**FA 16:0**

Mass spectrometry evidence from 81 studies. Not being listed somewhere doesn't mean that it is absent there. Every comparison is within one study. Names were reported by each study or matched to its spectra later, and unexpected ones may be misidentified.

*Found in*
blood plasma (Homo sapiens) | 14 studies
blood serum (Homo sapiens) | 8 studies
liver (Mus musculus) | 8 studies
skeletal muscle (Mus musculus) | 3 studies
blood plasma (Mus musculus) | 3 studies
Huh-7 Lok cells (Homo sapiens) | 2 studies
umbilical cord blood plasma (Homo sapiens) | 2 studies
A549 cells (Homo sapiens) | 2 studies
kidney (Mus musculus) | 2 studies
white adipose tissue (Mus musculus) | 2 studies
retina (Mus musculus) | 2 studies
sciatic nerve (Mus musculus) | 2 studies
blood plasma (Rattus norvegicus) | 2 studies
eggs (Aedes albopictus) | 1 study
aerial parts (Arabidopsis thaliana) | 1 study
blood serum (Bos taurus) | 1 study
milk (Bos taurus) | 1 study
duodenum (Canis lupus familiaris) | 1 study
ileum (Canis lupus familiaris) | 1 study
colon (Canis lupus familiaris) | 1 study
rectum (Canis lupus familiaris) | 1 study
larva (Danio rerio) | 1 study
soymilk (Glycine max) | 1 study
HEK293 cells (Homo sapiens) | 1 study
Huh7 cells (Homo sapiens) | 1 study
GSC 8-11 cells (Homo sapiens) | 1 study
pancreatic cyst fluid (Homo sapiens) | 1 study
muscle (Homo sapiens) | 1 study
liver (Homo sapiens) | 1 study
urine (Homo sapiens) | 1 study
iPSC-derived cardiomyocytes (Homo sapiens) | 1 study
hepatocytes (Homo sapiens) | 1 study
cord blood plasma (Homo sapiens) | 1 study
HOG cells (Homo sapiens) | 1 study
left ventricle (Homo sapiens) | 1 study
A549 cells (Homo sapiens with Rickettsia parkeri) | 1 study
feces (Homo sapiens) | 1 study
cerebrospinal fluid (Homo sapiens) | 1 study
HCT116 spheroids (Homo sapiens) | 1 study
HT-29 spheroids (Homo sapiens) | 1 study
blood (Homo sapiens) | 1 study
mammary epithelial stem-like cells (Homo sapiens) | 1 study
temporal cortex (Brodmann area 38) (Homo sapiens) | 1 study
Hep3B cells (Homo sapiens) | 1 study
MCF7 cells (Homo sapiens) | 1 study
U2OS cells (Homo sapiens) | 1 study
MDS-L cells (Homo sapiens) | 1 study
glioma stem cells (Homo sapiens) | 1 study
liver (Macaca fascicularis) | 1 study
blood serum (Macaca fascicularis) | 1 study
hepatic portal vein serum (Macaca fascicularis) | 1 study
heart (Mus musculus) | 1 study
adrenal gland (Mus musculus) | 1 study
brain (Mus musculus) | 1 study
brown adipose tissue (Mus musculus) | 1 study
ear skin (Mus musculus) | 1 study
eye (Mus musculus) | 1 study
feces (Mus musculus) | 1 study
small intestine (Mus musculus) | 1 study
blood serum (Mus musculus) | 1 study
dorsal root ganglion (Mus musculus) | 1 study
epididymal adipose tissue (Mus musculus) | 1 study
cerebral cortex (Mus musculus) | 1 study
bone marrow-derived macrophages (Mus musculus) | 1 study
lung airways (Mus musculus) | 1 study
lung (Mus musculus) | 1 study
lung (Mus musculus with Mycobacterium tuberculosis) | 1 study
melanoma tumor (Mus musculus) | 1 study
blood plasma (Mus musculus with Mus musculus) | 1 study
heart ventricle (Mus musculus) | 1 study
extensor digitorum longus muscle (Mus musculus) | 1 study
soleus muscle (Mus musculus) | 1 study
cerebrum (Mus musculus) | 1 study
spleen (Myotis lucifugus) | 1 study
spleen (Myotis lucifugus with Pseudogymnoascus destructans) | 1 study
white adipose tissue (Myotis lucifugus) | 1 study
aerial parts (Oryza sativa) | 1 study
almond milk (Prunus dulcis) | 1 study
distal colon (Rattus norvegicus) | 1 study
colon (Rattus norvegicus) | 1 study
intestinal neoplasm (Rattus norvegicus) | 1 study
blood serum (Rattus norvegicus) | 1 study
hippocampus (Rattus norvegicus) | 1 study
lung (Rattus norvegicus) | 1 study
liver (Rattus norvegicus) | 1 study
brown adipose tissue (Rattus norvegicus) | 1 study
white adipose tissue (Rattus norvegicus) | 1 study
kidney (Rattus norvegicus) | 1 study
heart (Rattus norvegicus) | 1 study
cultured cells (Salmonella enterica) | 1 study
aerial parts (Solanum melongena) | 1 study
optic chiasm (Xenopus laevis) | 1 study
optic tectum (Xenopus laevis) | 1 study

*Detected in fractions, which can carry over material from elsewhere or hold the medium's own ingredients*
culture medium (Cricetulus griseus) | 1 study
cultured cells, membranes (Escherichia coli) | 1 study
skeletal muscle, mitochondria (Homo sapiens) | 1 study
kidney cortex, mitochondria (Rattus norvegicus) | 1 study

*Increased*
high-fat high-sugar diet vs chow diet control [peripheral blood serum of aged male cynomolgus macaques]: 2.5-fold (n=3)
cholelithiasis with Liver-Gallbladder Damp-Heat syndrome vs healthy [serum of adults with cholelithiasis vs serum of adults]: 1.5-fold (n=28)
TLR7 ligand (48 h) vs untreated [bone marrow-derived macrophages differentiated in culture from C57BL/6J mice]: 1.9-fold (n=4)
TLR9 ligand (48 h) vs untreated [bone marrow-derived macrophages differentiated in culture from C57BL/6J mice]: 1.6-fold (n=4)
TLR2 ligand (48 h) vs untreated, wild type [bone marrow-derived macrophages from C57BL/6J mice]: 1.6-fold (n=4)
TLR3 ligand (48 h) vs untreated, wild type [bone marrow-derived macrophages from C57BL/6J mice]: 1.6-fold (n=3)
TLR4 ligand (48 h) vs untreated, wild type [bone marrow-derived macrophages from C57BL/6J mice]: 1.5-fold (n=4)
TLR2 ligand (48 h) vs untreated [bone marrow-derived macrophages from C57BL/6J mice]: 1.8-fold (n=4)
TLR3 ligand (48 h) vs untreated [bone marrow-derived macrophages from C57BL/6J mice]: 1.7-fold (n=4)
TLR4 ligand (48 h) vs untreated [bone marrow-derived macrophages from C57BL/6J mice]: 2-fold (n=4)
TLR7 ligand (48 h) vs untreated [bone marrow-derived macrophages from C57BL/6J mice]: 2.6-fold (n=4); this study has 2 more such comparisons
TLR3 ligand vs untreated [bone marrow-derived macrophages from C57BL/6J mice, wild-type]: 1.5-fold (n=4)
TLR4 ligand vs untreated [bone marrow-derived macrophages from C57BL/6J mice, wild-type]: 1.9-fold (n=4)
TLR4 ligand plus interferon-gamma vs untreated [bone marrow-derived macrophages from C57BL/6J mice, wild-type]: 1.5-fold (n=4)
high-fat high-sugar diet vs chow diet control [liver of aged male cynomolgus macaques]: 1.6-fold (n=3)
LPS (5 h) vs vehicle [liver of pregnant mice at gestational day 17]: 1.8-fold (n=7)